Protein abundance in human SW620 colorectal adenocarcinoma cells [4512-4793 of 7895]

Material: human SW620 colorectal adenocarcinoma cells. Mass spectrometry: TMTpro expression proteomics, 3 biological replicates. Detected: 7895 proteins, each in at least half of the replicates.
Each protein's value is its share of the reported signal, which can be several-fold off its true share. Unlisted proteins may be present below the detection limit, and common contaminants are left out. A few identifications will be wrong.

rank,gene_name,accession,protein,share (ppm)
4512,FBXL18,Q96ME1,F-box/LRR-repeat protein 18,16
4513,MBNL2,Q5VZF2,Muscleblind-like protein 2,16
4514,DAGLB,Q8NCG7,Diacylglycerol lipase-beta,16
4515,ALG11,Q2TAA5,"GDP-Man:Man(3)GlcNAc(2)-PP-Dol alpha-1,2-mannosyltransferase",16
4516,COMMD6,Q7Z4G1,COMM domain-containing protein 6,16
4517,SPN,P16150,Leukosialin,16
4518,CNTN1,Q12860,Contactin-1,16
4519,RNF2,Q99496,E3 ubiquitin-protein ligase RING2,16
4520,ZNF280D,Q6N043,Zinc finger protein 280D,16
4521,GJB1,P08034,Gap junction beta-1 protein,16
4522,SLC43A1,O75387,Large neutral amino acids transporter small subunit 3,16
4523,CFL2,Q9Y281,Cofilin-2,16
4524,DTL,Q9NZJ0,Denticleless protein homolog,16
4525,ZFAND6,Q6FIF0,AN1-type zinc finger protein 6,16
4526,YIF1A,O95070,Protein YIF1A,16
4527,NAB1,Q13506,NGFI-A-binding protein 1,16
4528,UGGT2,Q9NYU1,UDP-glucose:glycoprotein glucosyltransferase 2,16
4529,ASDURF,L0R819,ASNSD1 upstream open reading frame protein,16
4530,DDB2,Q92466,DNA damage-binding protein 2,16
4531,EEF2K,O00418,Eukaryotic elongation factor 2 kinase,16
4532,TAP1,Q03518,Antigen peptide transporter 1,16
4533,ITPRIP,Q8IWB1,"Inositol 1,4,5-trisphosphate receptor-interacting protein",16
4534,ANKZF1,Q9H8Y5,tRNA endonuclease ANKZF1,16
4535,GPR107,Q5VW38,Protein GPR107,16
4536,TRPM7,Q96QT4,Transient receptor potential cation channel subfamily M member 7,16
4537,WDR81,Q562E7,WD repeat-containing protein 81,16
4538,COX7A2L,O14548,"Cytochrome c oxidase subunit 7A2-like, mitochondrial",16
4539,ZBTB11,O95625,Zinc finger and BTB domain-containing protein 11,16
4540,PARVB,Q9HBI1,Beta-parvin,16
4541,RBMXL1,Q96E39,"RNA binding motif protein, X-linked-like-1",16
4542,INTS12,Q96CB8,Integrator complex subunit 12,16
4543,TRAPPC2L,Q9UL33,Trafficking protein particle complex subunit 2-like protein,16
4544,NEBL,O76041,Nebulette,16
4545,TFDP1,Q14186,Transcription factor Dp-1,16
4546,AGPAT3,Q9NRZ7,1-acyl-sn-glycerol-3-phosphate acyltransferase gamma,16
4547,NUSAP1,Q9BXS6,Nucleolar and spindle-associated protein 1,16
4548,CCNB2,O95067,G2/mitotic-specific cyclin-B2,16
4549,MAGI1,Q96QZ7,"Membrane-associated guanylate kinase, WW and PDZ domain-containing protein 1",16
4550,GNPDA2,Q8TDQ7,Glucosamine-6-phosphate deaminase 2,16
4551,PEX1,O43933,Peroxisomal ATPase PEX1,16
4552,VARS2,Q5ST30,"Valine--tRNA ligase, mitochondrial",16
4553,WDCP,Q9H6R7,WD repeat and coiled-coil-containing protein,15
4554,DCTN6,O00399,Dynactin subunit 6,15
4555,RNF126,Q9BV68,E3 ubiquitin-protein ligase RNF126,15
4556,WBP4,O75554,WW domain-binding protein 4,15
4557,NSL1,Q96IY1,Kinetochore-associated protein NSL1 homolog,15
4558,NHSL1,Q5SYE7,NHS-like protein 1,15
4559,CD99L2,Q8TCZ2,CD99 antigen-like protein 2,15
4560,PIMREG,Q9BSJ6,Protein PIMREG,15
4561,POLR3G,O15318,DNA-directed RNA polymerase III subunit RPC7,15
4562,AAK1,Q2M2I8,AP2-associated protein kinase 1,15
4563,SLC25A20,O43772,Mitochondrial carnitine/acylcarnitine carrier protein,15
4564,UQCR10,Q9UDW1,Cytochrome b-c1 complex subunit 9,15
4565,INPPL1,O15357,"Phosphatidylinositol 3,4,5-trisphosphate 5-phosphatase 2",15
4566,FGFR1OP2,Q9NVK5,FGFR1 oncogene partner 2,15
4567,LETMD1,Q6P1Q0,LETM1 domain-containing protein 1,15
4568,TIMM9,Q9Y5J7,Mitochondrial import inner membrane translocase subunit Tim9,15
4569,RBM45,Q8IUH3,RNA-binding protein 45,15
4570,DPM3,Q9P2X0,Dolichol-phosphate mannosyltransferase subunit 3,15
4571,VIPAS39,Q9H9C1,Spermatogenesis-defective protein 39 homolog,15
4572,SGTB,Q96EQ0,Small glutamine-rich tetratricopeptide repeat-containing protein beta,15
4573,AMMECR1,Q9Y4X0,Nuclear protein AMMECR1,15
4574,RSPRY1,Q96DX4,RING finger and SPRY domain-containing protein 1,15
4575,CCDC85C,A6NKD9,Coiled-coil domain-containing protein 85C,15
4576,C2orf49,Q9BVC5,Ashwin,15
4577,WDR59,Q6PJI9,GATOR2 complex protein WDR59,15
4578,ATP7A,Q04656,Copper-transporting ATPase 1,15
4579,NR2C2,P49116,Nuclear receptor subfamily 2 group C member 2,15
4580,CRBN,Q96SW2,Protein cereblon,15
4581,MAPK9,P45984,Mitogen-activated protein kinase 9,15
4582,ACBD5,Q5T8D3,Acyl-CoA-binding domain-containing protein 5,15
4583,CYP2S1,Q96SQ9,Cytochrome P450 2S1,15
4584,DACH2,Q96NX9,Dachshund homolog 2,15
4585,QKI,Q96PU8,KH domain-containing RNA-binding protein QKI,15
4586,TAF10,Q12962,Transcription initiation factor TFIID subunit 10,15
4587,PIP4K2B,P78356,Phosphatidylinositol 5-phosphate 4-kinase type-2 beta,15
4588,PPP4R3B,Q5MIZ7,Serine/threonine-protein phosphatase 4 regulatory subunit 3B,15
4589,TRIOBP,Q9H2D6,TRIO and F-actin-binding protein,15
4590,CLDN3,O15551,Claudin-3,15
4591,TIMM10B,Q9Y5J6,Mitochondrial import inner membrane translocase subunit Tim10 B,15
4592,FYTTD1,Q96QD9,UAP56-interacting factor,15
4593,SRCAP,Q6ZRS2,Helicase SRCAP,15
4594,YAF2,Q8IY57,YY1-associated factor 2,15
4595,MARCHF5,Q9NX47,E3 ubiquitin-protein ligase MARCHF5,15
4596,HDAC6,Q9UBN7,Protein deacetylase HDAC6,15
4597,MED15,Q96RN5,Mediator of RNA polymerase II transcription subunit 15,15
4598,MMGT1,Q8N4V1,ER membrane protein complex subunit 5,15
4599,FAM234A,Q9H0X4,Protein FAM234A,15
4600,ENPP4,Q9Y6X5,Bis(5'-adenosyl)-triphosphatase ENPP4,15
4601,TOM1,O60784,Target of Myb1 membrane trafficking protein,15
4602,CEP41,Q9BYV8,Centrosomal protein of 41 kDa,15
4603,TOM1L2,Q6ZVM7,TOM1-like protein 2,15
4604,GRK6,P43250,G protein-coupled receptor kinase 6,15
4605,IFT56,A0AVF1,Intraflagellar transport protein 56,15
4606,ITGA7,Q13683,Integrin alpha-7,15
4607,TMSB10,P63313,Thymosin beta-10,15
4608,VRK2,Q86Y07,Serine/threonine-protein kinase VRK2,15
4609,SLC30A1,Q9Y6M5,Proton-coupled zinc antiporter SLC30A1,15
4610,ERRFI1,Q9UJM3,ERBB receptor feedback inhibitor 1,15
4611,SMAP2,Q8WU79,Stromal membrane-associated protein 2,15
4612,FHOD1,Q9Y613,FH1/FH2 domain-containing protein 1,15
4613,RC3H1,Q5TC82,Roquin-1,15
4614,FHL3,Q13643,Four and a half LIM domains protein 3,15
4615,SMIM12,Q96EX1,Small integral membrane protein 12,15
4616,KIF20A,O95235,Kinesin-like protein KIF20A,15
4617,LYRM1,O43325,LYR motif-containing protein 1,15
4618,BNIP2,Q12982,BCL2/adenovirus E1B 19 kDa protein-interacting protein 2,15
4619,POLR2F,P61218,"DNA-directed RNA polymerases I, II, and III subunit RPABC2",15
4620,MRPL48,Q96GC5,Large ribosomal subunit protein mL48,15
4621,CADM4,Q8NFZ8,Cell adhesion molecule 4,15
4622,HPS6,Q86YV9,BLOC-2 complex member HPS6,15
4623,MRPS18C,Q9Y3D5,Small ribosomal subunit protein bS18m,15
4624,ALPP,P05187,"Alkaline phosphatase, placental type",15
4625,LRRC1,Q9BTT6,Leucine-rich repeat-containing protein 1,15
4626,ATG5,Q9H1Y0,Autophagy protein 5,15
4627,ATG2A,Q2TAZ0,Autophagy-related protein 2 homolog A,15
4628,NFYB,P25208,Nuclear transcription factor Y subunit beta,15
4629,NSD3,Q9BZ95,Histone-lysine N-methyltransferase NSD3,15
4630,IQSEC1,Q6DN90,IQ motif and SEC7 domain-containing protein 1,15
4631,SHOC2,Q9UQ13,Leucine-rich repeat protein SHOC-2,15
4632,STK38,Q15208,Serine/threonine-protein kinase 38,15
4633,ABCB6,Q9NP58,ATP-binding cassette sub-family B member 6,15
4634,PRTFDC1,Q9NRG1,Phosphoribosyltransferase domain-containing protein 1,15
4635,WDR73,Q6P4I2,Integrator complex assembly factor WDR73,15
4636,MICALL1,Q8N3F8,MICAL-like protein 1,15
4637,PAXIP1,Q6ZW49,PAX-interacting protein 1,15
4638,OSBPL11,Q9BXB4,Oxysterol-binding protein-related protein 11,15
4639,GOLPH3L,Q9H4A5,Golgi phosphoprotein 3-like,15
4640,ESRP2,Q9H6T0,Epithelial splicing regulatory protein 2,15
4641,GTF2A2,P52657,Transcription initiation factor IIA subunit 2,15
4642,CEP85,Q6P2H3,Centrosomal protein of 85 kDa,15
4643,SH2D4A,Q9H788,SH2 domain-containing protein 4A,15
4644,CTDSPL2,Q05D32,CTD small phosphatase-like protein 2,15
4645,FKBP7,Q9Y680,Peptidyl-prolyl cis-trans isomerase FKBP7,15
4646,DUSP12,Q9UNI6,Dual specificity protein phosphatase 12,15
4647,SHROOM4,Q9ULL8,Protein Shroom4,15
4648,DAB2IP,Q5VWQ8,Disabled homolog 2-interacting protein,15
4649,HELZ,P42694,Probable helicase with zinc finger domain,15
4650,NAT1,P18440,Arylamine N-acetyltransferase 1,15
4651,MAPKAP1,Q9BPZ7,Target of rapamycin complex 2 subunit MAPKAP1,14
4652,ZKSCAN8,Q15776,Zinc finger protein with KRAB and SCAN domains 8,14
4653,SASS6,Q6UVJ0,Spindle assembly abnormal protein 6 homolog,14
4654,STIM2,Q9P246,Stromal interaction molecule 2,14
4655,COG2,Q14746,Conserved oligomeric Golgi complex subunit 2,14
4656,MTARC1,Q5VT66,Mitochondrial amidoxime-reducing component 1,14
4657,ZBTB1,Q9Y2K1,Zinc finger and BTB domain-containing protein 1,14
4658,ARMH3,Q5T2E6,Armadillo-like helical domain-containing protein 3,14
4659,APLP2,Q06481,Amyloid beta precursor like protein 2,14
4660,AVEN,Q9NQS1,Cell death regulator Aven,14
4661,MLST8,Q9BVC4,Target of rapamycin complex subunit LST8,14
4662,GSE1,Q14687,Genetic suppressor element 1,14
4663,FCHO2,Q0JRZ9,F-BAR domain only protein 2,14
4664,NT5DC2,Q9H857,5'-nucleotidase domain-containing protein 2,14
4665,AURKA,O14965,Aurora kinase A,14
4666,KCTD12,Q96CX2,BTB/POZ domain-containing protein KCTD12,14
4667,ARFRP1,Q13795,ADP-ribosylation factor-related protein 1,14
4668,PSTPIP2,Q9H939,Proline-serine-threonine phosphatase-interacting protein 2,14
4669,PIK3R2,O00459,Phosphatidylinositol 3-kinase regulatory subunit beta,14
4670,MB21D2,Q8IYB1,Nucleotidyltransferase MB21D2,14
4671,KIF1C,O43896,Kinesin-like protein KIF1C,14
4672,CXADR,P78310,Coxsackievirus and adenovirus receptor,14
4673,ARL14EP,Q8N8R7,ARL14 effector protein,14
4674,CDK9,P50750,Cyclin-dependent kinase 9,14
4675,TMEM163,Q8TC26,Transmembrane protein 163,14
4676,PCBP4,P57723,Poly(rC)-binding protein 4,14
4677,TAB1,Q15750,TGF-beta-activated kinase 1 and MAP3K7-binding protein 1,14
4678,MTIF3,Q9H2K0,"Translation initiation factor IF-3, mitochondrial",14
4679,EPB41L5,Q9HCM4,Band 4.1-like protein 5,14
4680,EP400,Q96L91,E1A-binding protein p400,14
4681,CADPS2,Q86UW7,Calcium-dependent secretion activator 2,14
4682,CCNA2,P20248,Cyclin-A2,14
4683,PGM2L1,Q6PCE3,"Glucose 1,6-bisphosphate synthase",14
4684,SENP1,Q9P0U3,Sentrin-specific protease 1,14
4685,TMTC3,Q6ZXV5,Protein O-mannosyl-transferase TMTC3,14
4686,NME7,Q9Y5B8,Nucleoside diphosphate kinase homolog 7,14
4687,ANKS1A,Q92625,Ankyrin repeat and SAM domain-containing protein 1A,14
4688,ZYG11B,Q9C0D3,Protein zyg-11 homolog B,14
4689,KAZN,Q674X7,Kazrin,14
4690,HDAC7,Q8WUI4,Histone deacetylase 7,14
4691,MFSD10,Q14728,Major facilitator superfamily domain-containing protein 10,14
4692,CYBC1,Q9BQA9,Cytochrome b-245 chaperone 1,14
4693,TRIM32,Q13049,E3 ubiquitin-protein ligase TRIM32,14
4694,RANBP6,O60518,Ran-binding protein 6,14
4695,TMCO1,Q9UM00,Calcium load-activated calcium channel,14
4696,TRAPPC8,Q9Y2L5,Trafficking protein particle complex subunit 8,14
4697,PCYOX1L,Q8NBM8,Prenylcysteine oxidase 1-like,14
4698,AFG2B,Q9BVQ7,ATPase family gene 2 protein homolog B,14
4699,GSDMD,P57764,Gasdermin-D,14
4700,THADA,Q6YHU6,tRNA (32-2'-O)-methyltransferase regulator THADA,14
4701,RICTOR,Q6R327,Rapamycin-insensitive companion of mTOR,14
4702,MIF4GD,A9UHW6,MIF4G domain-containing protein,14
4703,METTL26,Q96S19,Methyltransferase-like 26,14
4704,ST7,Q9NRC1,Suppressor of tumorigenicity 7 protein,14
4705,SNTB2,Q13425,Beta-2-syntrophin,14
4706,UAP1L1,Q3KQV9,UDP-N-acetylhexosamine pyrophosphorylase-like protein 1,14
4707,NEDD4,P46934,E3 ubiquitin-protein ligase NEDD4,14
4708,CD276,Q5ZPR3,CD276 antigen,14
4709,GID8,Q9NWU2,Glucose-induced degradation protein 8 homolog,14
4710,PI4KA,P42356,Phosphatidylinositol 4-kinase alpha,14
4711,FADS1,O60427,Acyl-CoA (8-3)-desaturase,14
4712,LAMTOR5,O43504,Ragulator complex protein LAMTOR5,14
4713,ANKLE2,Q86XL3,Ankyrin repeat and LEM domain-containing protein 2,14
4714,UBAC1,Q9BSL1,Ubiquitin-associated domain-containing protein 1,14
4715,PKNOX1,P55347,Homeobox protein PKNOX1,14
4716,PRF1,P14222,Perforin-1,14
4717,MICOS10,Q5TGZ0,MICOS complex subunit MIC10,14
4718,SVIP,Q8NHG7,Small VCP/p97-interacting protein,14
4719,PARS2,Q7L3T8,"Probable proline--tRNA ligase, mitochondrial",14
4720,DPYSL5,Q9BPU6,Dihydropyrimidinase-related protein 5,14
4721,GTPBP3,Q969Y2,"5-taurinomethyluridine-[tRNA] synthase subunit GTPB3, mitochondrial",14
4722,EPN2,O95208,Epsin-2,14
4723,NCOA6,Q14686,Nuclear receptor coactivator 6,14
4724,ATXN1L,P0C7T5,Ataxin-1-like,14
4725,FADD,Q13158,FAS-associated death domain protein,14
4726,OBSL1,O75147,Obscurin-like protein 1,14
4727,DCP1B,Q8IZD4,mRNA-decapping enzyme 1B,14
4728,EAF1,Q96JC9,ELL-associated factor 1,14
4729,SORBS3,O60504,Vinexin,14
4730,GUF1,Q8N442,"Translation factor GUF1, mitochondrial",14
4731,CARMIL2,Q6F5E8,"Capping protein, Arp2/3 and myosin-I linker protein 2",14
4732,HOMER3,Q9NSC5,Homer protein homolog 3,14
4733,S100A3,P33764,Protein S100-A3,14
4734,SNUPN,O95149,Snurportin-1,14
4735,PPP6R2,O75170,Serine/threonine-protein phosphatase 6 regulatory subunit 2,14
4736,MAU2,Q9Y6X3,MAU2 chromatid cohesion factor homolog,14
4737,MED13,Q9UHV7,Mediator of RNA polymerase II transcription subunit 13,14
4738,MAP3K2,Q9Y2U5,Mitogen-activated protein kinase kinase kinase 2,14
4739,URGCP,Q8TCY9,Up-regulator of cell proliferation,14
4740,MED22,Q15528,Mediator of RNA polymerase II transcription subunit 22,14
4741,BRD1,O95696,Bromodomain-containing protein 1,14
4742,PDE4DIP,Q5VU43,Myomegalin,14
4743,CHEK2,O96017,Serine/threonine-protein kinase Chk2,14
4744,CDKAL1,Q5VV42,Threonylcarbamoyladenosine tRNA methylthiotransferase,14
4745,ERG28,Q9UKR5,Ergosterol biosynthetic protein 28 homolog,14
4746,RELCH,Q9P260,RAB11-binding protein RELCH,14
4747,ING1,Q9UK53,Inhibitor of growth protein 1,14
4748,ETV6,P41212,Transcription factor ETV6,13
4749,RDH10,Q8IZV5,Retinol dehydrogenase 10,13
4750,OTUD4,Q01804,OTU domain-containing protein 4,13
4751,DNAJC1,Q96KC8,DnaJ homolog subfamily C member 1,13
4752,RAPH1,Q70E73,Ras-associated and pleckstrin homology domains-containing protein 1,13
4753,TRABD,Q9H4I3,TraB domain-containing protein,13
4754,DEF6,Q9H4E7,Differentially expressed in FDCP 6 homolog,13
4755,RAB17,Q9H0T7,Ras-related protein Rab-17,13
4756,MAPRE3,Q9UPY8,Microtubule-associated protein RP/EB family member 3,13
4757,EPB41L1,Q9H4G0,Band 4.1-like protein 1,13
4758,ZDHHC20,Q5W0Z9,Palmitoyltransferase ZDHHC20,13
4759,COQ9,O75208,"Ubiquinone biosynthesis protein COQ9, mitochondrial",13
4760,LTN1,O94822,E3 ubiquitin-protein ligase listerin,13
4761,RSBN1,Q5VWQ0,Lysine-specific demethylase 9,13
4762,DDX11,Q96FC9,ATP-dependent DNA helicase DDX11,13
4763,GRB7,Q14451,Growth factor receptor-bound protein 7,13
4764,TRAPPC5,Q8IUR0,Trafficking protein particle complex subunit 5,13
4765,SCO2,O43819,"Protein SCO2 homolog, mitochondrial",13
4766,TSEN2,Q8NCE0,tRNA-splicing endonuclease subunit Sen2,13
4767,PYROXD1,Q8WU10,Pyridine nucleotide-disulfide oxidoreductase domain-containing protein 1,13
4768,MAML2,Q8IZL2,Mastermind-like protein 2,13
4769,PRUNE1,Q86TP1,Exopolyphosphatase PRUNE1,13
4770,FIG4,Q92562,Polyphosphoinositide phosphatase,13
4771,D2HGDH,Q8N465,"D-2-hydroxyglutarate dehydrogenase, mitochondrial",13
4772,DHX35,Q9H5Z1,Probable ATP-dependent RNA helicase DHX35,13
4773,ACOT4,Q8N9L9,Peroxisomal succinyl-coenzyme A thioesterase,13
4774,DMAC2,Q9NW81,Distal membrane-arm assembly complex protein 2,13
4775,CNOT11,Q9UKZ1,CCR4-NOT transcription complex subunit 11,13
4776,BIN3,Q9NQY0,Bridging integrator 3,13
4777,SURF1,Q15526,Surfeit locus protein 1,13
4778,TTC33,Q6PID6,Tetratricopeptide repeat protein 33,13
4779,TYW3,Q6IPR3,tRNA wybutosine-synthesizing protein 3 homolog,13
4780,CAMLG,P49069,Guided entry of tail-anchored proteins factor CAMLG,13
4781,ECSIT,Q9BQ95,"Evolutionarily conserved signaling intermediate in Toll pathway, mitochondrial",13
4782,ZBTB8OS,Q8IWT0,Protein archease,13
4783,GPRC5C,Q9NQ84,G-protein coupled receptor family C group 5 member C,13
4784,TWNK,Q96RR1,Twinkle mtDNA helicase,13
4785,TSPAN15,O95858,Tetraspanin-15,13
4786,ATG2B,Q96BY7,Autophagy-related protein 2 homolog B,13
4787,HNF4A,P41235,Hepatocyte nuclear factor 4-alpha,13
4788,TRMU,O75648,Mitochondrial tRNA-specific 2-thiouridylase 1,13
4789,RHBDF2,Q6PJF5,Inactive rhomboid protein 2,13
4790,SLC44A1,Q8WWI5,Choline transporter-like protein 1,13
4791,FBXO3,Q9UK99,F-box only protein 3,13
4792,ZDHHC13,Q8IUH4,Palmitoyltransferase ZDHHC13,13
4793,SUPT7L,O94864,STAGA complex 65 subunit gamma,13